ABD1 (mRNA cap guanine-N(7) methyltransferase), Saccharomyces cerevisiae

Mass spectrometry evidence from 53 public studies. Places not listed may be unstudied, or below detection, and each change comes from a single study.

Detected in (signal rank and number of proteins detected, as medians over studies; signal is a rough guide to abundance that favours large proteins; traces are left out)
cultured cells: no. 1800 of 3700 (48 studies, middle half 1600 to 2100)
meiotic cells: no. 1800 of 2600 (1 study)

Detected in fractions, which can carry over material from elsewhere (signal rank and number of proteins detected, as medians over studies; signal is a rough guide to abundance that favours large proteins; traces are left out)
cultured cells, soluble fraction: no. 380 of 1800 (1 study)

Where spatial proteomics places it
nucleus: yeast cells

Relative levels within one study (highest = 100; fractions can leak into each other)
fractions of cultured cells: 30 kDa filter retentate 100, 50 kDa filter retentate 8

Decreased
Saccharomyces cerevisiae chemostat cultures at dilution rate 0.2 per hour | nitrogen limitation (C/N 30) vs carbon limitation | 1.6-fold (n=2)
Saccharomyces cerevisiae chemostat cultures at dilution rate 0.2 per hour | nitrogen limitation (C/N 50) vs carbon limitation | 1.7-fold (n=2)

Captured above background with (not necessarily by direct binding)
anti-HA pull-downs from Saccharomyces cerevisiae cell lysates | HA-PUB1 WT pull-down vs background control pull-down | 4-fold (n=5)

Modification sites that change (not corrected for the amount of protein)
S115 phosphorylation (P32783): meiotic Saccharomyces cerevisiae SK1 GAL-NDT80 GAL4.ER cells synchronised by prophase I arrest and release | 80 min (anaphase I) vs 50 min (metaphase I) after prophase I release | 2-fold higher (n=2)
S115 phosphorylation (P32783): Saccharomyces cerevisiae wild-type cells grown in synthetic dextrose complete medium | nitrogen starvation vs exponential growth, wild type | 2-fold lower (n=6)